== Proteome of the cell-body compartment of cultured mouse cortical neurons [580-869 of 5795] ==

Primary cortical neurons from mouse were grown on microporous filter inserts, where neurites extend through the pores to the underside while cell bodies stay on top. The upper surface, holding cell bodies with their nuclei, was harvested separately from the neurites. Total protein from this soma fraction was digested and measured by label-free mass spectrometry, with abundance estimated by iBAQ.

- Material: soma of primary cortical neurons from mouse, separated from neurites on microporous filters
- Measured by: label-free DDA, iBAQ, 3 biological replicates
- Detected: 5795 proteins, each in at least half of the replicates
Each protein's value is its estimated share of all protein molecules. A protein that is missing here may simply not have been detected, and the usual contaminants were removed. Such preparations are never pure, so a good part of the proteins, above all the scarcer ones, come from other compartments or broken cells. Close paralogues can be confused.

rank,gene name,accession,name,amount (ppm)
580,G3bp2,P97379,Ras GTPase-activating protein-binding protein 2,420
581,Idi1,P58044,Isopentenyl-diphosphate Delta-isomerase 1,420
582,Timm13,P62075,Mitochondrial import inner membrane translocase subunit Tim13,420
583,Arl1,P61211,ADP-ribosylation factor-like protein 1,420
584,Fis1,Q9CQ92,Mitochondrial fission 1 protein,420
585,Dnaja2,Q9QYJ0,DnaJ homolog subfamily A member 2,420
586,Psmc6,P62334,26S proteasome regulatory subunit 10B,420
587,Ube2m,P61082,NEDD8-conjugating enzyme Ubc12,420
588,Dlst,Q9D2G2,"Dihydrolipoyllysine-residue succinyltransferase component of 2-oxoglutarate dehydrogenase complex, mitochondrial",420
589,Uqcrh,P99028,"Cytochrome b-c1 complex subunit 6, mitochondrial",420
590,Eif4a1,P60843,Eukaryotic initiation factor 4A-I,420
591,Nap1l4,Q78ZA7,Nucleosome assembly protein 1-like 4,410
592,Psmd11,Q8BG32,26S proteasome non-ATPase regulatory subunit 11,410
593,Aldh5a1,Q8BWF0,"Succinate-semialdehyde dehydrogenase, mitochondrial",410
594,Caprin1,Q60865,Caprin-1,410
595,Grb2,Q60631,Growth factor receptor-bound protein 2,410
596,Ndufc2,Q9CQ54,NADH dehydrogenase [ubiquinone] 1 subunit C2,410
597,Macroh2a2,Q8CCK0,Core histone macro-H2A.2,410
598,Taldo1,Q93092,Transaldolase,410
599,Tecr,Q9CY27,Very-long-chain enoyl-CoA reductase,410
600,Aldoc,P05063,Fructose-bisphosphate aldolase C,410
601,Ndrg1,Q62433,Protein NDRG1,410
602,Timm9,Q9WV98,Mitochondrial import inner membrane translocase subunit Tim9,410
603,Srr,Q9QZX7,Serine racemase,410
604,Khdrbs1,Q60749,"KH domain-containing, RNA-binding, signal transduction-associated protein 1",410
605,Ogdh,Q60597,2-oxoglutarate dehydrogenase complex component E1,410
606,Gars1,Q9CZD3,Glycine--tRNA ligase,400
607,Nt5dc3,Q3UHB1,5'-nucleotidase domain-containing protein 3,400
608,Mtch1,Q791T5,Mitochondrial carrier homolog 1,400
609,Csnk2a1,Q60737,Casein kinase II subunit alpha,400
610,Adh5,P28474,Alcohol dehydrogenase class-3,400
611,Ppp3cb,P48453,Serine/threonine-protein phosphatase 2B catalytic subunit beta isoform,400
612,Ddx39b,Q9Z1N5,Spliceosome RNA helicase Ddx39b,400
613,Ntm,Q99PJ0,Neurotrimin,400
614,Sec61b,Q9CQS8,Protein transport protein Sec61 subunit beta,390
615,Jpt1,P97825,Jupiter microtubule associated homolog 1,390
616,Dhx9,O70133,ATP-dependent RNA helicase A,390
617,Strap,Q9Z1Z2,Serine-threonine kinase receptor-associated protein,390
618,Sars1,P26638,"Serine--tRNA ligase, cytoplasmic",390
619,Aimp1,P31230,Aminoacyl tRNA synthase complex-interacting multifunctional protein 1,390
620,Hspa12a,Q8K0U4,Heat shock 70 kDa protein 12A,390
621,Pdap1,Q3UHX2,28 kDa heat- and acid-stable phosphoprotein,390
622,Fkbp2,P45878,Peptidyl-prolyl cis-trans isomerase FKBP2,390
623,Farsa,Q8C0C7,Phenylalanine--tRNA ligase alpha subunit,390
624,Prrt2,E9PUL5,Proline-rich transmembrane protein 2,390
625,Rcn2,Q8BP92,Reticulocalbin-2,390
626,Ran,P62827,GTP-binding nuclear protein Ran,390
627,Etfa,Q99LC5,"Electron transfer flavoprotein subunit alpha, mitochondrial",390
628,Gphn,Q8BUV3,Gephyrin,390
629,Ncald,Q91X97,Neurocalcin-delta,390
630,Dbnl,Q62418,Drebrin-like protein,390
631,Prkcg,P63318,Protein kinase C gamma type,380
632,Gna11,P21278,Guanine nucleotide-binding protein subunit alpha-11,380
633,Prdx3,P20108,"Thioredoxin-dependent peroxide reductase, mitochondrial",380
634,Ndufs4,Q9CXZ1,"NADH dehydrogenase [ubiquinone] iron-sulfur protein 4, mitochondrial",380
635,Srm,Q64674,Spermidine synthase,380
636,Psmd6,Q99JI4,26S proteasome non-ATPase regulatory subunit 6,380
637,Mtx2,O88441,Metaxin-2,380
638,Ola1,Q9CZ30,Obg-like ATPase 1,380
639,Cbx3,P23198,Chromobox protein homolog 3,380
640,Ndufb11,O09111,"NADH dehydrogenase [ubiquinone] 1 beta subcomplex subunit 11, mitochondrial",380
641,Hsd17b12,O70503,Very-long-chain 3-oxoacyl-CoA reductase,370
642,Slirp,Q9D8T7,"SRA stem-loop-interacting RNA-binding protein, mitochondrial",370
643,Sh3bgrl,Q9JJU8,Adapter Sh3bgrl,370
644,Gpd2,Q64521,"Glycerol-3-phosphate dehydrogenase, mitochondrial",370
645,Ppp1r7,Q3UM45,Protein phosphatase 1 regulatory subunit 7,370
646,Dctn1,O08788,Dynactin subunit 1,370
647,Gorasp2,Q99JX3,Golgi reassembly-stacking protein 2,370
648,Vapb,Q9QY76,Vesicle-associated membrane protein-associated protein B,370
649,Tomm70,Q9CZW5,Mitochondrial import receptor subunit TOM70,370
650,Gnaz,O70443,Guanine nucleotide-binding protein G(z) subunit alpha,370
651,Eif4a3,Q91VC3,Eukaryotic initiation factor 4A-III,370
652,Psmd13,Q9WVJ2,26S proteasome non-ATPase regulatory subunit 13,360
653,Kif2a,P28740,Kinesin-like protein KIF2A,360
654,Ap1b1,O35643,AP-1 complex subunit beta-1,360
655,Arl3,Q9WUL7,ADP-ribosylation factor-like protein 3,360
656,Map6,Q7TSJ2,Microtubule-associated protein 6,360
657,U2af2,P26369,Splicing factor U2AF 65 kDa subunit,360
658,Prkar2a,P12367,cAMP-dependent protein kinase type II-alpha regulatory subunit,360
659,Gnas,P63094,Guanine nucleotide-binding protein G(s) subunit alpha isoforms short,360
660,Myo5a,Q99104,Unconventional myosin-Va,360
661,Hp1bp3,Q3TEA8,Heterochromatin protein 1-binding protein 3,360
662,Glrx3,Q9CQM9,Glutaredoxin-3,360
663,Cttn,Q60598,Src substrate cortactin,360
664,Rab3d,P35276,Ras-related protein Rab-3D,360
665,Bin1,O08539,Myc box-dependent-interacting protein 1,350
666,Tuba4a,P68368,Tubulin alpha-4A chain,350
667,Gnb2,P62880,Guanine nucleotide-binding protein G(I)/G(S)/G(T) subunit beta-2,350
668,Pfdn6,Q03958,Prefoldin subunit 6,350
669,Tomm22,Q9CPQ3,Mitochondrial import receptor subunit TOM22 homolog,350
670,Tppp,Q7TQD2,Tubulin polymerization-promoting protein,350
671,Rtcb,Q99LF4,RNA-splicing ligase RtcB homolog,350
672,Vps26b,Q8C0E2,Vacuolar protein sorting-associated protein 26B,350
673,Psmd1,Q3TXS7,26S proteasome non-ATPase regulatory subunit 1,350
674,Psmd3,P14685,26S proteasome non-ATPase regulatory subunit 3,350
675,Gsto1,O09131,Glutathione S-transferase omega-1,350
676,Psma3,O70435,Proteasome subunit alpha type-3,350
677,Phyhipl,Q8BGT8,Phytanoyl-CoA hydroxylase-interacting protein-like,350
678,Rala,P63321,Ras-related protein Ral-A,350
679,Ndufb7,Q9CR61,NADH dehydrogenase [ubiquinone] 1 beta subcomplex subunit 7,350
680,Pafah1b3,Q61205,Platelet-activating factor acetylhydrolase IB subunit alpha1,350
681,Prkacb,P68181,cAMP-dependent protein kinase catalytic subunit beta,340
682,Psmc4,P54775,26S proteasome regulatory subunit 6B,340
683,Wasf1,Q8R5H6,Actin-binding protein WASF1,340
684,Smap1,Q91VZ6,Stromal membrane-associated protein 1,340
685,Pgd,Q9DCD0,"6-phosphogluconate dehydrogenase, decarboxylating",340
686,Ndufa2,Q9CQ75,NADH dehydrogenase [ubiquinone] 1 alpha subcomplex subunit 2,340
687,Ndufb8,Q9D6J5,"NADH dehydrogenase [ubiquinone] 1 beta subcomplex subunit 8, mitochondrial",340
688,Dnaja1,P63037,DnaJ homolog subfamily A member 1,340
689,Chmp4b,Q9D8B3,Charged multivesicular body protein 4b,340
690,Eif3i,Q9QZD9,Eukaryotic translation initiation factor 3 subunit I,340
691,Pspc1,Q8R326,Paraspeckle component 1,340
692,Sar1a,P36536,Small COPII coat GTPase SAR1A,340
693,Mvd,Q99JF5,Diphosphomevalonate decarboxylase,340
694,H1-4,P43274,Histone H1.4,340
695,Ddah2,Q99LD8,Putative hydrolase DDAH2,340
696,Prpf19,Q99KP6,Pre-mRNA-processing factor 19,330
697,Lsm5,P62322,U6 snRNA-associated Sm-like protein LSm5,330
698,Micos10,Q7TNS2,MICOS complex subunit Mic10,330
699,Eif2s1,Q6ZWX6,Eukaryotic translation initiation factor 2 subunit 1,330
700,Ndufa6,Q9CQZ5,NADH dehydrogenase [ubiquinone] 1 alpha subcomplex subunit 6,330
701,Manf,Q9CXI5,Mesencephalic astrocyte-derived neurotrophic factor,330
702,Arl8b,Q9CQW2,ADP-ribosylation factor-like protein 8B,330
703,Akr1a1,Q9JII6,Aldo-keto reductase family 1 member A1,330
704,Ndufs8,Q8K3J1,"NADH dehydrogenase [ubiquinone] iron-sulfur protein 8, mitochondrial",330
705,Kgd4,Q9CQX8,Alpha-ketoglutarate dehydrogenase component 4,330
706,Ssb,P32067,Lupus La protein homolog,330
707,Arhgap1,Q5FWK3,Rho GTPase-activating protein 1,330
708,Cdk5,P49615,Cyclin-dependent kinase 5,330
709,Elavl3,Q60900,ELAV-like protein 3,330
710,Dync1i2,O88487,Cytoplasmic dynein 1 intermediate chain 2,330
711,Aprt,P08030,Adenine phosphoribosyltransferase,330
712,Epb41l1,Q9Z2H5,Band 4.1-like protein 1,320
713,Edil3,O35474,EGF-like repeat and discoidin I-like domain-containing protein 3,320
714,Pfkl,P12382,"ATP-dependent 6-phosphofructokinase, liver type",320
715,Gsk3b,Q9WV60,Glycogen synthase kinase-3 beta,320
716,Erp44,Q9D1Q6,Endoplasmic reticulum resident protein 44,320
717,Cstb,Q62426,Cystatin-B,320
718,Psmc1,P62192,26S proteasome regulatory subunit 4,320
719,Gdpd1,Q9CRY7,Lysophospholipase D GDPD1,320
720,Dnpep,Q9Z2W0,Aspartyl aminopeptidase,320
721,Napa,Q9DB05,Alpha-soluble NSF attachment protein,320
722,Dars1,Q922B2,"Aspartate--tRNA ligase, cytoplasmic",320
723,Celf1,P28659,CUGBP Elav-like family member 1,310
724,Tra2b,P62996,Transformer-2 protein homolog beta,310
725,Paics,Q9DCL9,Bifunctional phosphoribosylaminoimidazole carboxylase/phosphoribosylaminoimidazole succinocarboxamide synthetase,310
726,Srsf2,Q62093,Serine/arginine-rich splicing factor 2,310
727,Mtnd5,P03921,NADH-ubiquinone oxidoreductase chain 5,310
728,Pygb,Q8CI94,"Glycogen phosphorylase, brain form",310
729,Hnrnpll,Q921F4,Heterogeneous nuclear ribonucleoprotein L-like,310
730,Eif4e,P63073,Eukaryotic translation initiation factor 4E,310
731,Cyb5a,P56395,Cytochrome b5,310
732,Ubqln2,Q9QZM0,Ubiquilin-2,310
733,Tceal5,Q8CCT4,Transcription elongation factor A protein-like 5,310
734,S100a6,P14069,Protein S100-A6,310
735,Mtatp6,P00848,ATP synthase F(0) complex subunit a,310
736,Fkbp4,P30416,Peptidyl-prolyl cis-trans isomerase FKBP4,310
737,Acadsb,Q9DBL1,"Short/branched chain specific acyl-CoA dehydrogenase, mitochondrial",310
738,Dctn3,Q9Z0Y1,Dynactin subunit 3,310
739,Mars1,Q68FL6,"Methionine--tRNA ligase, cytoplasmic",310
740,Snu13,Q9D0T1,NHP2-like protein 1,310
741,Lrpprc,Q6PB66,"Leucine-rich PPR motif-containing protein, mitochondrial",310
742,Grpel1,Q99LP6,"GrpE protein homolog 1, mitochondrial",310
743,Lancl2,Q9JJK2,LanC-like protein 2,310
744,Nckap1,P28660,Nck-associated protein 1,310
745,Sec22b,O08547,Vesicle-trafficking protein SEC22b,300
746,Cndp2,Q9D1A2,Cytosolic non-specific dipeptidase,300
747,Ppp1cb,P62141,Serine/threonine-protein phosphatase PP1-beta catalytic subunit,300
748,Cpe,Q00493,Carboxypeptidase E,300
749,Rpl13a,P19253,Large ribosomal subunit protein uL13,300
750,Lamtor5,Q9D1L9,Ragulator complex protein LAMTOR5,300
751,Psmd12,Q9D8W5,26S proteasome non-ATPase regulatory subunit 12,300
752,Vamp4,O70480,Vesicle-associated membrane protein 4,300
753,Ctbp1,O88712,C-terminal-binding protein 1,300
754,Nedd8,P29595,Ubiquitin-like protein NEDD8,300
755,Macroh2a1,Q9QZQ8,Core histone macro-H2A.1,300
756,Atl1,Q8BH66,Atlastin-1,300
757,Eif4a2,P10630,Eukaryotic initiation factor 4A-II,300
758,Stx7,O70439,Syntaxin-7,300
759,Rab35,Q6PHN9,Ras-related protein Rab-35,300
760,Nln,Q91YP2,"Neurolysin, mitochondrial",290
761,Psme1,P97371,Proteasome activator complex subunit 1,290
762,Ahsa1,Q8BK64,Activator of 90 kDa heat shock protein ATPase homolog 1,290
763,Trim28,Q62318,Transcription intermediary factor 1-beta,290
764,Ssr4,Q62186,Translocon-associated protein subunit delta,290
765,Prdx4,O08807,Peroxiredoxin-4,290
766,Pdcd5,P56812,Programmed cell death protein 5,290
767,Higd1a,Q9JLR9,"HIG1 domain family member 1A, mitochondrial",290
768,L1cam,P11627,Neural cell adhesion molecule L1,290
769,Cyrib,Q921M7,CYFIP-related Rac1 interactor B,290
770,Yipf5,Q9EQQ2,Protein YIPF5,290
771,Gfap,P03995,Glial fibrillary acidic protein,290
772,Lmnb1,P14733,Lamin-B1,290
773,Ckap4,Q8BMK4,Cytoskeleton-associated protein 4,290
774,Ctnna2,Q61301,Catenin alpha-2,290
775,Gstp1,P19157,Glutathione S-transferase P 1,290
776,Pip4k2b,Q80XI4,Phosphatidylinositol 5-phosphate 4-kinase type-2 beta,290
777,Atxn10,P28658,Ataxin-10,290
778,Ppid,Q9CR16,Peptidyl-prolyl cis-trans isomerase D,290
779,Hnrnpul2,Q00PI9,Heterogeneous nuclear ribonucleoprotein U-like protein 2,290
780,Sptbn2,Q68FG2,Spectrin beta chain,290
781,Dync1i1,O88485,Cytoplasmic dynein 1 intermediate chain 1,290
782,Klc1,O88447,Kinesin light chain 1,290
783,Mcu,Q3UMR5,"Calcium uniporter protein, mitochondrial",280
784,Nudt2,P56380,Bis(5'-nucleosyl)-tetraphosphatase [asymmetrical],280
785,Kctd12,Q6WVG3,BTB/POZ domain-containing protein KCTD12,280
786,Cdh13,Q9WTR5,Cadherin-13,280
787,Nsfl1c,Q9CZ44,NSFL1 cofactor p47,280
788,Actr1a,P61164,Alpha-centractin,280
789,Ipo5,Q8BKC5,Importin-5,280
790,Dhcr7,O88455,7-dehydrocholesterol reductase,280
791,Pin1,Q9QUR7,Peptidyl-prolyl cis-trans isomerase NIMA-interacting 1,280
792,Tsn,Q62348,Translin,280
793,Mydgf,Q9CPT4,Myeloid-derived growth factor,280
794,Actr1b,Q8R5C5,Beta-centractin,280
795,Get3,O54984,ATPase GET3,280
796,Tmed7,D3YZZ5,Transmembrane emp24 domain-containing protein 7,280
797,Hnrnpf,Q9Z2X1,Heterogeneous nuclear ribonucleoprotein F,280
798,Rab5b,P61021,Ras-related protein Rab-5B,280
799,Cadm2,Q8BLQ9,Cell adhesion molecule 2,280
800,Rtn3,Q9ES97,Reticulon-3,280
801,Cyp51a1,Q8K0C4,Lanosterol 14-alpha demethylase,280
802,Nipsnap3b,Q9CQE1,Protein NipSnap homolog 3B,280
803,Eif1,P48024,Eukaryotic translation initiation factor 1,280
804,Tmed2,Q9R0Q3,Transmembrane emp24 domain-containing protein 2,270
805,Ganab,Q8BHN3,Neutral alpha-glucosidase AB,270
806,Snrpf,P62307,Small nuclear ribonucleoprotein F,270
807,Thop1,Q8C1A5,Thimet oligopeptidase,270
808,Sdhc,Q9CZB0,"Succinate dehydrogenase cytochrome b560 subunit, mitochondrial",270
809,Mcts1,Q9DB27,Malignant T-cell-amplified sequence 1,270
810,Ddx1,Q91VR5,ATP-dependent RNA helicase DDX1,270
811,Alyref/Alyref2,O08583,THO complex subunit 4,270
812,Adap1,E9PY16,ArfGAP with dual PH domains 1,270
813,Rac3,P60764,Ras-related C3 botulinum toxin substrate 3,270
814,Tceal3,Q8R0A5,Transcription elongation factor A protein-like 3,270
815,Slc6a1,P31648,Sodium- and chloride-dependent GABA transporter 1,270
816,Hsdl1,Q8BTX9,Inactive hydroxysteroid dehydrogenase-like protein 1,270
817,Fam162a,Q9D6U8,Protein FAM162A,270
818,Eif3b,Q8JZQ9,Eukaryotic translation initiation factor 3 subunit B,270
819,Cds2,Q99L43,Phosphatidate cytidylyltransferase 2,270
820,Tollip,Q9QZ06,Toll-interacting protein,270
821,Celf2,Q9Z0H4,CUGBP Elav-like family member 2,260
822,Sec23a,Q01405,Protein transport protein Sec23A,260
823,Dad1,P61804,Dolichyl-diphosphooligosaccharide--protein glycosyltransferase subunit DAD1,260
824,Ctnnb1,Q02248,Catenin beta-1,260
825,Ddost,O54734,Dolichyl-diphosphooligosaccharide--protein glycosyltransferase 48 kDa subunit,260
826,Naxe,Q8K4Z3,NAD(P)H-hydrate epimerase,260
827,Gps1,Q99LD4,COP9 signalosome complex subunit 1,260
828,Ppp1r9b,Q6R891,Neurabin-2,260
829,Eif3e,P60229,Eukaryotic translation initiation factor 3 subunit E,260
830,Synj1,Q8CHC4,Synaptojanin-1,260
831,Eprs1,Q8CGC7,Bifunctional glutamate/proline--tRNA ligase,260
832,Hyou1,Q9JKR6,Hypoxia up-regulated protein 1,260
833,Lypla2,Q9WTL7,Acyl-protein thioesterase 2,260
834,Sh3glb2,Q8R3V5,Endophilin-B2,260
835,Hnrnpc,Q9Z204,Heterogeneous nuclear ribonucleoproteins C1/C2,260
836,Acaa1a/Acaa1b,Q921H8,"3-ketoacyl-CoA thiolase A, peroxisomal",260
837,Psmd8,Q9CX56,26S proteasome non-ATPase regulatory subunit 8,260
838,Slc32a1,O35633,Vesicular inhibitory amino acid transporter,260
839,Glod4,Q9CPV4,Glyoxalase domain-containing protein 4,260
840,Tpp2,Q64514,Tripeptidyl-peptidase 2,260
841,Rars1,Q9D0I9,"Arginine--tRNA ligase, cytoplasmic",250
842,Atat1,Q8K341,Alpha-tubulin N-acetyltransferase 1,250
843,Prkcsh,O08795,Glucosidase 2 subunit beta,250
844,RTRAF,Q9CQE8,"RNA transcription, translation and transport factor protein",250
845,Ina,P46660,Alpha-internexin,250
846,Eif3a,P23116,Eukaryotic translation initiation factor 3 subunit A,250
847,Farsb,Q9WUA2,Phenylalanine--tRNA ligase beta subunit,250
848,Cdc37,Q61081,Hsp90 co-chaperone Cdc37,250
849,Ddx6,P54823,Probable ATP-dependent RNA helicase DDX6,250
850,Wdr77,Q99J09,Methylosome protein WDR77,250
851,Rab3b,Q9CZT8,Ras-related protein Rab-3B,250
852,Pgam5,Q8BX10,"Serine/threonine-protein phosphatase PGAM5, mitochondrial",250
853,Abracl,Q4KML4,Costars family protein ABRACL,250
854,Prkra,Q9WTX2,Interferon-inducible double-stranded RNA-dependent protein kinase activator A,250
855,Ndufa3,Q9CQ91,NADH dehydrogenase [ubiquinone] 1 alpha subcomplex subunit 3,250
856,Actr10,Q9QZB7,Actin-related protein 10,250
857,Blmh,Q8R016,Bleomycin hydrolase,250
858,Rer1,Q9CQU3,Protein RER1,250
859,Map2k1,P31938,Dual specificity mitogen-activated protein kinase kinase 1,250
860,Ppp2r5e,Q61151,Serine/threonine-protein phosphatase 2A 56 kDa regulatory subunit epsilon isoform,250
861,Cenpv,Q9CXS4,Centromere protein V,250
862,Spr,Q64105,Sepiapterin reductase,250
863,Arl8a,Q8VEH3,ADP-ribosylation factor-like protein 8A,240
864,Ppme1,Q8BVQ5,Protein phosphatase methylesterase 1,240
865,Abhd12,Q99LR1,Lysophosphatidylserine lipase ABHD12,240
866,Tiprl,Q8BH58,TIP41-like protein,240
867,Cacna2d1,O08532,Voltage-dependent calcium channel subunit alpha-2/delta-1,240
868,Prep,Q9QUR6,Prolyl endopeptidase,240
869,Map1a,Q9QYR6,Microtubule-associated protein 1A,240